Title: Protein HPH1 (FRT1), Saccharomyces cerevisiae

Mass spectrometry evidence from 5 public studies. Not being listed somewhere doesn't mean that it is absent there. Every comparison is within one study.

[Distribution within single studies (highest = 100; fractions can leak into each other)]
* fractions of cultured cells: ER membranes, Rtn1 immunoisolation 100, carbonate-washed membranes 19, crude membranes 8, whole 4

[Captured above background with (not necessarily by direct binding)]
* ALFA-tagged Lcb1 pull-down vs untagged control pull-down, in anti-ALFA pull-downs from Saccharomyces cerevisiae cells: quantified only in Lcb1 wild type (n=3)
* Pex3-TurboID pull-down vs control without TurboID, both with 100 µM biotin for 3 h, in streptavidin pull-downs from Saccharomyces cerevisiae cells overexpressing Pex3 under the TEF1 promoter, grown in YPAD with biotin: quantified only in Pex3-TurboID (n=3)

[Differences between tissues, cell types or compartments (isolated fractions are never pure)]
* Elo3-isolated ER membranes vs whole cell lysate, in Saccharomyces cerevisiae cells expressing Elo3 bait grown in SCD complete medium: 23× higher (n=3)
* Rtn1-isolated ER membranes vs whole cell lysate, in Saccharomyces cerevisiae cells expressing Rtn1 bait grown in SCD complete medium: 23× higher (n=3)

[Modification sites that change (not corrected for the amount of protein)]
* S167 phosphorylation (Q99332): rim15 deletion vs wild type, both treated with rapamycin for 1 h, in Saccharomyces cerevisiae cells grown in synthetic dextrose complete medium: 2.4× lower (n=3)
* S170 phosphorylation (Q99332): nitrogen starvation vs exponential growth, wild type, in Saccharomyces cerevisiae wild-type cells grown in synthetic dextrose complete medium: 2.1× lower (n=6)
* S179 phosphorylation (Q99332): nitrogen starvation vs exponential growth, wild type, in Saccharomyces cerevisiae wild-type cells grown in synthetic dextrose complete medium: 3.6× lower (n=6)
* S267 phosphorylation (Q99332): nitrogen starvation vs exponential growth, wild type, in Saccharomyces cerevisiae wild-type cells grown in synthetic dextrose complete medium: 2.2× lower (n=6)
* S362 phosphorylation (Q99332): rapamycin for 1 h vs untreated, in npr1 deletion cells, in Saccharomyces cerevisiae cells grown in synthetic dextrose complete medium: 5.8× lower (n=3)
* S362 phosphorylation (Q99332): nitrogen starvation vs exponential growth, wild type, in Saccharomyces cerevisiae wild-type cells grown in synthetic dextrose complete medium: 8× lower (n=6)
* S363 phosphorylation (Q99332): nitrogen starvation vs exponential growth, wild type, in Saccharomyces cerevisiae wild-type cells grown in synthetic dextrose complete medium: 2.3× lower (n=6)
* S365 phosphorylation (Q99332): rapamycin for 1 h vs untreated, in npr1 deletion cells, in Saccharomyces cerevisiae cells grown in synthetic dextrose complete medium: 7.7× lower (n=3)
* S365 phosphorylation (Q99332): nitrogen starvation vs exponential growth, wild type, in Saccharomyces cerevisiae wild-type cells grown in synthetic dextrose complete medium: 2.7× lower (n=6)
* S366 phosphorylation (Q99332): rapamycin for 1 h vs untreated, in npr1 deletion cells, in Saccharomyces cerevisiae cells grown in synthetic dextrose complete medium: 1.6× lower (n=3)
* S385 phosphorylation (Q99332): nitrogen starvation vs exponential growth, wild type, in Saccharomyces cerevisiae wild-type cells grown in synthetic dextrose complete medium: 1.9× lower (n=6)
* S388 phosphorylation (Q99332): nitrogen starvation vs exponential growth, wild type, in Saccharomyces cerevisiae wild-type cells grown in synthetic dextrose complete medium: 1.9× lower (n=6)
* S410 phosphorylation (Q99332): nitrogen starvation vs exponential growth, wild type, in Saccharomyces cerevisiae wild-type cells grown in synthetic dextrose complete medium: 1.8× lower (n=6)
* S414 phosphorylation (Q99332): nitrogen starvation vs exponential growth, wild type, in Saccharomyces cerevisiae wild-type cells grown in synthetic dextrose complete medium: 1.6× lower (n=6)
* T407 phosphorylation (Q99332): nitrogen starvation vs exponential growth, wild type, in Saccharomyces cerevisiae wild-type cells grown in synthetic dextrose complete medium: 2.1× lower (n=6)
* T87 phosphorylation (Q99332): rapamycin for 1 h vs untreated, in npr1 deletion cells, in Saccharomyces cerevisiae cells grown in synthetic dextrose complete medium: 2.7× lower (n=3)
* T87 phosphorylation (Q99332): nitrogen starvation vs exponential growth, wild type, in Saccharomyces cerevisiae wild-type cells grown in synthetic dextrose complete medium: 9.5× lower (n=6)